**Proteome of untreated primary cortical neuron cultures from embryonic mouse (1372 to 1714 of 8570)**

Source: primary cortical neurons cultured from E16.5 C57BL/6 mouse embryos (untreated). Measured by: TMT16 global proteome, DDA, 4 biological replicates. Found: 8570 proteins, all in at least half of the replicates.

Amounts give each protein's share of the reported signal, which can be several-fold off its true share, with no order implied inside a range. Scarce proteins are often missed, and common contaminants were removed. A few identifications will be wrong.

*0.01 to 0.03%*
Phosphatidylserine lipase ABHD16A (Abhd16a); Abl interactor 1 (Abi1); Active breakpoint cluster region-related protein (Abr); Medium-chain specific acyl-CoA dehydrogenase, mitochondrial (Acadm); Very long-chain specific acyl-CoA dehydrogenase, mitochondrial (Acadvl); Alpha-actinin-2 (Actn2); Actin-related protein 10 (Actr10); Disintegrin and metalloproteinase domain-containing protein 22 (Adam22); Adhesion G protein-coupled receptor L1 (Adgrl1); Adhesion G protein-coupled receptor L3 (Adgrl3); Proteasomal ubiquitin receptor ADRM1 (Adrm1); Adenylate kinase 2, mitochondrial (Ak2); Adenylate kinase isoenzyme 5 (Ak5); A-kinase anchor protein 8-like (Akap8l).
RAC-alpha serine/threonine-protein kinase (Akt1); AP-3 complex subunit mu-2 (Ap3m2); Amyloid-beta A4 precursor protein-binding family A member 1 (Apba1); Adenomatous polyposis coli protein 2 (Apc2); DNA repair nuclease/redox regulator APEX1 (Apex1); Apoptosis inhibitor 5 (Api5); Adipocyte plasma membrane-associated protein (Apmap); DCC-interacting protein 13-alpha (Appl1); ADP-ribosylation factor GTPase-activating protein 3 (Arfgap3); Rho GTPase-activating protein 1 (Arhgap1); Armadillo repeat-containing protein 6 (Armc6); Armadillo repeat-containing protein 8 (Armc8); Actin-related protein 2/3 complex subunit 2 (Arpc2); Actin-related protein 2/3 complex subunit 4 (Arpc4).
Beta-arrestin-1 (Arrb1); Astrotactin-1 (Astn1); Arginyl-tRNA--protein transferase 1 (Ate1); Ubiquitin-like-conjugating enzyme ATG3 (Atg3); Ubiquitin-like modifier-activating enzyme ATG7 (Atg7); Atlastin-1 (Atl1); Endoplasmic reticulum transmembrane helix translocase (Atp13a1); Sodium/potassium-transporting ATPase subunit beta-2 (Atp1b2); Attractin (Atrn); Breakpoint cluster region protein (Bcr); Mitotic checkpoint protein BUB3 (Bub3); Phospholipid transfer protein C2CD2L (C2cd2l); Calcium-binding protein 39 (Cab39); Voltage-dependent N-type calcium channel subunit alpha (Cacna1b).
Voltage-dependent calcium channel subunit alpha-2/delta-3 (Cacna2d3); Voltage-dependent L-type calcium channel subunit beta-1 (Cacnb1); Calumenin (Calu); calcium/calmodulin-dependent protein kinase (Camk2b); Histone-arginine methyltransferase CARM1 (Carm1); E3 ubiquitin-protein ligase CBL (Cbl); Coiled-coil domain-containing protein 186 (Ccdc186); Serine/threonine-protein kinase MRCK alpha (Cdc42bpa); Parafibromin (Cdc73); Cyclin-dependent kinase-like 5 (Cdkl5); Cyclin-dependent kinase inhibitor 1B (Cdkn1b); Cadherin EGF LAG seven-pass G-type receptor 3 (Celsr3); Calcium homeostasis endoplasmic reticulum protein (Cherp); Choline/ethanolamine kinase (Chkb).
Cysteine and histidine-rich domain-containing protein 1 (Chordc1); Clathrin interactor 1 (Clint1); N-acylneuraminate cytidylyltransferase (Cmas); Cytochrome c oxidase assembly factor 3 homolog, mitochondrial (Coa3); COP9 signalosome complex subunit 3 (Cops3); Coronin-1B (Coro1b); Complexin-2 (Cplx2); Carnitine O-acetyltransferase (Crat); Cysteine-rich protein 2 (Crip2); Cleavage stimulation factor subunit 3 (Cstf3); CTTNBP2 N-terminal-like protein (Cttnbp2nl); Cullin-2 (Cul2); Cytochrome c, somatic (Cycs); Disabled homolog 2-interacting protein (Dab2ip).
Lipoamide acyltransferase component of branched-chain alpha-keto acid dehydrogenase complex, mitochondrial (Dbt); Netrin receptor DCC (Dcc); ATP-dependent RNA helicase DDX19A (Ddx19a); DIS3-like exonuclease 2 (Dis3l2); H/ACA ribonucleoprotein complex subunit DKC1 (Dkc1); Disks large-associated protein 4 (Dlgap4); DnaJ homolog subfamily B member 11 (Dnajb11); DnaJ homolog subfamily B member 4 (Dnajb4); DnaJ homolog subfamily C member 11 (Dnajc11); DnaJ homolog subfamily C member 3 (Dnajc3); Aspartyl aminopeptidase (Dnpep); Dedicator of cytokinesis 9 (Dock9); Dynein light chain 1, cytoplasmic (Dynll1); Dual specificity tyrosine-phosphorylation-regulated kinase 1A (Dyrk1a).
Elongation factor-like GTPase 1 (Efl1); Eukaryotic translation initiation factor 3 subunit H (Eif3h); Eukaryotic translation initiation factor 3 subunit I (Eif3i); Eukaryotic translation initiation factor 3 subunit L (Eif3l); Eukaryotic initiation factor 4A-III (Eif4a3); Eukaryotic translation initiation factor 4H (Eif4h); Protein enabled homolog (Enah); Epsin-2 (Epn2); Epidermal growth factor receptor kinase substrate 8 (Eps8); Receptor tyrosine-protein kinase erbB-4 (Erbb4); Eukaryotic peptide chain release factor subunit 1 (Etf1); Electron transfer flavoprotein-ubiquinone oxidoreductase, mitochondrial (Etfdh); Exocyst complex component 1 (Exoc1); Exocyst complex component 3 (Exoc3).
Exocyst complex component 5 (Exoc5); Fatty acid-binding protein, heart (Fabp3); Protein FAM136A (Fam136a); Protocadherin Fat 4 (Fat4); F-BAR and double SH3 domains protein 2 (Fchsd2); FK506-binding protein 15 (Fkbp15); Peptidyl-prolyl cis-trans isomerase FKBP5 (Fkbp5); Flotillin-1 (Flot1); Flotillin-2 (Flot2); Formin-2 (Fmn2); Ketosamine-3-kinase (Fn3krp); Protein furry homolog (Fry); Alpha-ketoglutarate-dependent dioxygenase FTO (Fto); FUN14 domain-containing protein 2 (Fundc2).
Alpha-(1,6)-fucosyltransferase (Fut8); RNA-binding protein FXR2 (Fxr2); FXYD domain-containing ion transport regulator 6 (Fxyd6); Polypeptide N-acetylgalactosaminyltransferase 2 (Galnt2); Transcriptional repressor p66-beta (Gatad2b); GRIP and coiled-coil domain-containing protein 1 (Gcc1); Ganglioside-induced differentiation-associated protein 1 (Gdap1); Glutamine--fructose-6-phosphate aminotransferase [isomerizing] 1 (Gfpt1); GRB10-interacting GYF protein 2 (Gigyf2); Glutaredoxin-3 (Glrx3); Glypican-4 (Gpc4); Metabotropic glycine receptor (Gpr158); Glutamate receptor (Gria1); Gelsolin (Gsn).
Glutathione S-transferase Mu 1 (Gstm1); General transcription factor 3C polypeptide 1 (Gtf3c1); Guanylate cyclase soluble subunit alpha-1 (Gucy1a1); Guanylate kinase (Guk1); HBS1-like protein (Hbs1l); Holocytochrome c-type synthase (Hccs); Histone deacetylase 5 (Hdac5); Hepatoma-derived growth factor (Hdgf); Hepatocyte growth factor-regulated tyrosine kinase substrate (Hgs); Adenosine 5'-monophosphoramidase HINT1 (Hint1); Non-histone chromosomal protein HMG-17 (Hmgn2); Heterogeneous nuclear ribonucleoprotein L-like (Hnrnpll); Protein Hook homolog 1 (Hook1); Islet cell autoantigen 1 (Ica1).
Cation-independent mannose-6-phosphate receptor (Igf2r); Immunoglobulin superfamily member 3 (Igsf3); Inositol monophosphatase 1 (Impa1); Importin-7 (Ipo7); Isovaleryl-CoA dehydrogenase, mitochondrial (Ivd); GTPase KRas (Kras); Cytosol aminopeptidase (Lap3); La-related protein 4 (Larp4); La-related protein 4B (Larp4b); Probable leucine--tRNA ligase, mitochondrial (Lars2); Low-density lipoprotein receptor-related protein 1B (Lrp1b); Leucine-rich repeat-containing protein 49 (Lrrc49); E3 ubiquitin-protein ligase LRSAM1 (Lrsam1); Putative RNA-binding protein Luc7-like 1 (Luc7l).
Luc7-like protein 3 (Luc7l3); Acyl-protein thioesterase 2 (Lypla2); Leucine zipper transcription factor-like protein 1 (Lztfl1); Mesencephalic astrocyte-derived neurotrophic factor (Manf); Amine oxidase [flavin-containing] A (Maoa); Microtubule-associated protein 1S (Map1s); non-specific serine/threonine protein kinase (Map4k4); Microtubule-associated protein 9 (Map9); Serine/threonine-protein kinase MARK1 (Mark1); Microtubule-associated serine/threonine-protein kinase 1 (Mast1); Mitochondrial fission factor (Mff); Melanoma inhibitory activity protein 2 (Mia2); Methylmalonyl-CoA mutase, mitochondrial (Mmut); Large ribosomal subunit protein uL11m (Mrpl11).
Large ribosomal subunit protein bL12m (Mrpl12); Small ribosomal subunit protein mS35 (Mrps35); Small ribosomal subunit protein uS9m (Mrps9); Metastasis-associated protein MTA1 (Mta1); Mitochondrial carrier homolog 1 (Mtch1); Microtubule cross-linking factor 2 (Mtcl2); Nucleosome assembly protein 1-like 4 (Nap1l4); Neurochondrin (Ncdn); Neutral cholesterol ester hydrolase 1 (Nceh1); Protein NDRG4 (Ndrg4); NADH dehydrogenase [ubiquinone] 1 alpha subcomplex subunit 10, mitochondrial (Ndufa10); NADH dehydrogenase [ubiquinone] 1 alpha subcomplex subunit 13 (Ndufa13); NADH dehydrogenase [ubiquinone] 1 beta subcomplex subunit 11, mitochondrial (Ndufb11); NADH dehydrogenase [ubiquinone] 1 beta subcomplex subunit 3 (Ndufb3).
NADH dehydrogenase [ubiquinone] 1 beta subcomplex subunit 5, mitochondrial (Ndufb5); NADH dehydrogenase [ubiquinone] iron-sulfur protein 3, mitochondrial (Ndufs3); NADH dehydrogenase [ubiquinone] iron-sulfur protein 8, mitochondrial (Ndufs8); Nectin-1 (Nectin1); Na(+)/H(+) exchange regulatory cofactor NHE-RF (Nherf2); Nipped-B-like protein (Nipbl); Nuclear protein localization protein 4 homolog (Nploc4); Sterol-4-alpha-carboxylate 3-dehydrogenase, decarboxylating (Nsdhl); RNA cytosine C(5)-methyltransferase NSUN2 (Nsun2); Neurotrimin (Ntm); Nucleobindin-2 (Nucb2); NudC domain-containing protein 3 (Nudcd3); Nuclear pore complex protein Nup214 (Nup214); Nuclear pore complex protein Nup50 (Nup50).
Nuclear transport factor 2 (Nutf2); Nuclear RNA export factor 1 (Nxf1); Oxysterol-binding protein-related protein 2 (Osbpl2); Polyadenylate-binding protein-interacting protein 1 (Paip1); PALM2-AKAP2 fusion protein (Pakap); Protocadherin-8 (Pcdh8); Sister chromatid cohesion protein PDS5 homolog A (Pds5a); Serine/threonine-protein phosphatase PGAM5, mitochondrial (Pgam5); 6-phosphogluconolactonase (Pgls); Glucose 1,6-bisphosphate synthase (Pgm2l1); Phosphatase and actin regulator 1 (Phactr1); Prohibitin 1 (Phb1); PHD finger protein 14 (Phf14); D-3-phosphoglycerate dehydrogenase (Phgdh).
Phosphatidylinositol-binding clathrin assembly protein (Picalm); Phosphatidylinositol 5-phosphate 4-kinase type-2 beta (Pip4k2b); Membrane-associated phosphatidylinositol transfer protein 1 (Pitpnm1); Membrane-associated phosphatidylinositol transfer protein 2 (Pitpnm2); 1-phosphatidylinositol 4,5-bisphosphate phosphodiesterase gamma-1 (Plcg1); Phosphomannomutase 1 (Pmm1); Phosphomannomutase 2 (Pmm2); Peptidyl-prolyl cis-trans isomerase-like 4 (Ppil4); Protein phosphatase 1 regulatory subunit 12C (Ppp1r12c); Protein phosphatase 1 regulatory subunit 7 (Ppp1r7); Prolyl endopeptidase-like (Prepl); cAMP-dependent protein kinase catalytic subunit alpha (Prkaca); cAMP-dependent protein kinase type II-alpha regulatory subunit (Prkar2a); Protein kinase C beta type (Prkcb).
Pre-mRNA-processing factor 19 (Prpf19); U4/U6 small nuclear ribonucleoprotein Prp4 (Prpf4); Exopolyphosphatase PRUNE1 (Prune1); Phosphoserine aminotransferase (Psat1); Proteasome subunit alpha type-1 (Psma1); Proteasome subunit alpha type-7 (Psma7); 26S proteasome regulatory subunit 6B (Psmc4); 26S proteasome non-ATPase regulatory subunit 14 (Psmd14); Tyrosine-protein phosphatase non-receptor type 11 (Ptpn11); Pumilio homolog 1 (Pum1); Pyrroline-5-carboxylate reductase 2 (Pycr2); Ras-related protein Rab-35 (Rab35); Ras-related protein Rab-3C (Rab3c); Ras-related protein Rab-4B (Rab4b).
Ras-related protein Rab-5B (Rab5b); Ral GTPase-activating protein subunit beta (Ralgapb); RNA-binding protein Raly (Raly); Ran-specific GTPase-activating protein (Ranbp1); Ras-related protein Rap-1A (Rap1a); Ras-related protein Rap-2b (Rap2b); Ras GTPase-activating protein 1 (Rasa1); Ras GTPase-activating protein 3 (Rasa3); Rho-related GTP-binding protein RhoB (Rhob); Chaperone Ric-8A (Ric8a); E3 ubiquitin-protein ligase BRE1A (Rnf20); mRNA cap guanine-N(7) methyltransferase (Rnmt); Roundabout homolog 1 (Robo1); Large ribosomal subunit protein uL24 (Rpl26).
Large ribosomal subunit protein eL29 (Rpl29); Large ribosomal subunit protein eL30 (Rpl30); Large ribosomal subunit protein eL31 (Rpl31); Large ribosomal subunit protein uL29 (Rpl35); Large ribosomal subunit protein eL36 (Rpl36); Large ribosomal subunit protein uL6 (Rpl9); Small ribosomal subunit protein eS17 (Rps17); Small ribosomal subunit protein eS7 (Rps7); Small ribosomal subunit protein eS8 (Rps8); Ras-related protein R-Ras2 (Rras2); RuvB-like 1 (Ruvbl1); Phosphatidylinositol-3-phosphatase SAC1 (Sacm1l); Histone deacetylase complex subunit SAP18 (Sap18); NAD(+) hydrolase SARM1 (Sarm1).
SAP domain-containing ribonucleoprotein (Sarnp); Secretory carrier-associated membrane protein 1 (Scamp1); Sodium channel protein type 2 subunit alpha (Scn2a); Sterol carrier protein 2 (Scp2); Signal peptide, CUB and EGF-like domain-containing protein 1 (Scube1); N-terminal kinase-like protein (Scyl1); SCY1-like protein 2 (Scyl2); SEC23-interacting protein (Sec23ip); Protein sel-1 homolog 1 (Sel1l); Semaphorin-3C (Sema3c); Septin-2 (Septin2); Septin-9 (Septin9); Glia-derived nexin (Serpine2); Protein SET (Set).
SH3-containing GRB2-like protein 3-interacting protein 1 (Sgip1); Small glutamine-rich tetratricopeptide repeat-containing protein alpha (Sgta); Endophilin-B1 (Sh3glb1); Endophilin-B2 (Sh3glb2); SH3 and multiple ankyrin repeat domains protein 1 (Shank1); SHC-transforming protein 3 (Shc3); Protein Shroom2 (Shroom2); Mitochondrial adenyl nucleotide antiporter SLC25A25 (Slc25a25); Zinc transporter ZIP10 (Slc39a10); Sodium-driven chloride bicarbonate exchanger (Slc4a10); SWI/SNF-related matrix-associated actin-dependent regulator of chromatin subfamily A member 2 (Smarca2); SWI/SNF complex subunit SMARCC1 (Smarcc1); SWI/SNF-related matrix-associated actin-dependent regulator of chromatin subfamily D member 1 (Smarcd1); SWI/SNF-related matrix-associated actin-dependent regulator of chromatin subfamily E member 1 (Smarce1).
Synaptosomal-associated protein 29 (Snap29); Small nuclear ribonucleoprotein Sm D2 (Snrpd2); Spastin (Spast); Testican-2 (Spock2); Testican-3 (Spock3); Serine/arginine repetitive matrix protein 2 (Srrm2); Serine/arginine-rich splicing factor 7 (Srsf7); Striatin (Strn); Succinate--CoA ligase [ADP/GDP-forming] subunit alpha, mitochondrial (Suclg1); Transcription elongation factor SPT6 (Supt6h); Synaptophysin (Syp); Transgelin-2 (Tagln2); Serine/threonine-protein kinase TAO2 (Taok2); Tubulin-specific chaperone A (Tbca).
Tubulin-specific chaperone D (Tbcd); Tubulin-specific chaperone E (Tbce); Tudor domain-containing protein 3 (Tdrd3); Teneurin-1 (Tenm1); Teneurin-3 (Tenm3); Testin (Tes); TFG protein (Tfg); Transmembrane 9 superfamily member 4 (Tm9sf4); Toll-interacting protein (Tollip); Mitochondrial import receptor subunit TOM40 homolog (Tomm40); Trafficking protein particle complex 8 (Trappc8); Tetratricopeptide repeat protein 1 (Ttc1); Ubiquitin-like modifier-activating enzyme 6 (Uba6); Ubiquitin-conjugating enzyme E2 variant 1 (Ube2v1).
E3 UFM1-protein ligase 1 (Ufl1); Cytochrome b-c1 complex subunit Rieske, mitochondrial (Uqcrfs1); Cytochrome b-c1 complex subunit 8 (Uqcrq); Ubiquitin carboxyl-terminal hydrolase 10 (Usp10); Ubiquitin carboxyl-terminal hydrolase 24 (Usp24); Ubiquitin carboxyl-terminal hydrolase 8 (Usp8); Protein VAC14 homolog (Vac14); Versican core protein (Vcan); Vacuolar protein sorting-associated protein 11 homolog (Vps11); Vacuolar protein sorting-associated protein 33B (Vps33b); Vacuolar protein sorting-associated protein 45 (Vps45); Vacuolar protein sorting-associated protein 53 homolog (Vps53); von Willebrand factor A domain-containing protein 8 (Vwa8); WW domain-binding protein 11 (Wbp11).
WW domain-binding protein 2 (Wbp2); WD repeat-containing protein 44 (Wdr44); 5'-3' exoribonuclease 2 (Xrn2); Synaptobrevin homolog YKT6 (Ykt6); Zinc finger CCCH domain-containing protein 14 (Zc3h14); Zinc finger CCCH domain-containing protein 15 (Zc3h15); DBIRD complex subunit ZNF326 (Znf326).